Primary metabolites in older leaves of soil-grown 'Black Rose' leaf lettuce (Lactuca sativa)

'Black Rose' is a red-tinged leaf lettuce cultivar. These plants were raised in soil in a growth chamber under white LED light and fed a liquid fertilizer. Discs were punched from fully expanded older leaves and frozen at once. The extracts were trimethylsilylated and profiled by gas chromatography–time-of-flight mass spectrometry, a method suited to sugars, organic acids, amino acids and other small primary metabolites but not to pigments such as chlorophylls or anthocyanins.

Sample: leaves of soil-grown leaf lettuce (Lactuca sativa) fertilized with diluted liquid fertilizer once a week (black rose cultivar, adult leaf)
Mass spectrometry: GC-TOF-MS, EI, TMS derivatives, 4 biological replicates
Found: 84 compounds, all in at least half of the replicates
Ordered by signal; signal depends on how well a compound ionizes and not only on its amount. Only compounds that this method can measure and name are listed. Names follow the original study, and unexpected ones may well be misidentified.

1. Malic acid
2. Sucrose
3. Glucose
4. Glyceric acid
5. Citric acid
6. Fructose
7. Caffeic acid
8. Quinic acid
9. Proline
10. 3-Caffeoylquinic acid
11. Palmitic acid
12. myo-Inositol
13. Tartaric acid
14. Pyroglutamic acid
15. Succinic acid
16. Phosphoric acid
17. Threonic acid
18. Galacturonic acid
19. Galactinol
20. Isocitric acid
21. alpha-Linolenic acid
22. Docosanol
23. 4-Aminobutyric acid
24. Lumichrome
25. 2-Methylmalic acid
26. Alanine
27. Fumaric acid
28. 1-Tetracosanol
29. 1-Hexacosanol
30. Raffinose
31. Ribitol
32. Aconitic acid
33. Valine
34. Linoleic acid
35. Galactonic acid
36. Lysine
37. Lactic acid
38. Phenylalanine
39. Stigmasterol
40. Glucose 6-phosphate
41. Arabinose
42. beta-Sitosterol
43. 2-Oxoglutaric acid
44. Glutaric acid
45. Malonic acid
46. Isoleucine
47. Aspartic acid
48. Erythritol
49. Tyrosine
50. Glutamine
51. 2-Hydroxypyridine
52. Glycine
53. Glycolic acid
54. myo-Inositol 1-phosphate
55. Sinapic acid
56. Glutamic acid
57. Phytol
58. Itaconic acid
59. Cystine
60. Tryptamine
61. Shikimic acid
62. Methionine
63. Tryptophan
64. Trehalose
65. Serotonin
66. Asparagine
67. Nicotinic acid
68. Spermidine
69. Suberic acid
70. Maltose
71. Homoserine
72. beta-Alanine
73. Gluconic acid
74. Ornithine
75. 3-Aminopiperidin-2-one
76. Arginine
77. Histidine
78. Threonine
79. Fructose 6-phosphate
80. Mannose
81. Cysteine
82. Putrescine
83. Urea
84. 1,3-Diaminopropane

Malic acid, sucrose, glucose, glyceric, citric and fructose lead the list: photosynthetic sugars, tricarboxylic-acid-cycle intermediates and glyceric acid. Caffeic acid and 3-caffeoylquinic (chlorogenic) acid, phenylpropanoids typical of lettuce, and quinic acid, the other half of chlorogenic acid, also rank highly. Very-long-chain alcohols such as docosanol, 1-tetracosanol and 1-hexacosanol, which are typical cuticular wax components, are present at low levels.